**mRpS34 Mitochondrial ribosomal protein S34 in Drosophila melanogaster**

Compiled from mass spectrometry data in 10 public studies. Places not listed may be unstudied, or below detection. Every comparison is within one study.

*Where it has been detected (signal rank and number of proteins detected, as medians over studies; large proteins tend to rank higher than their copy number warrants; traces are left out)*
* flight muscle | rank 630 of 2200 (1 study)
* testis | rank 2000 of 5700 (1 study)
* whole body | rank 1900 of 4900 (2 studies, 1300 to 2500)
* larva | rank 2300 of 5100 (2 studies)
* head | rank 2700 of 5800 (2 studies, 2600 to 2700)
* prepupa | rank 2900 of 6900 (1 study)

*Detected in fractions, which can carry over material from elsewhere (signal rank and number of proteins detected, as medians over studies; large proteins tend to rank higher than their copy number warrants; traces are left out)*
* L2-4 cells, chromatin | rank 490 of 3400 (1 study)
* L2-4 cells, membranes | rank 660 of 3900 (1 study)
* L2-4 cells, final pellet | rank 680 of 3300 (1 study)
* L2-4 cells, soluble nuclear extract | rank 830 of 3800 (1 study)

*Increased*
* P. entomophila infection (6 h) vs uninfected, in dissected guts of adult male Drosophila melanogaster: 3.3x (n=5)
* P. entomophila infection (16 h) vs uninfected, in dissected guts of adult male Drosophila melanogaster: 3.4x (n=5)
* P. entomophila infection (16 h) vs uninfected, in dissected guts of adult female Drosophila melanogaster: 4x (n=5)

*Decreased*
* salm knockdown vs wild type, in indirect flight muscles of adult Drosophila melanogaster: 1.9x (n=2)
* POLγ exonuclease-deficient mtDNA mutator vs tamas wild-type control, in whole third instar Drosophila melanogaster larvae: 1.7x (n=4)

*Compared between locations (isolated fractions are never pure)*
* jump muscle vs flight muscle, in Drosophila melanogaster: 5.4x lower (n=2)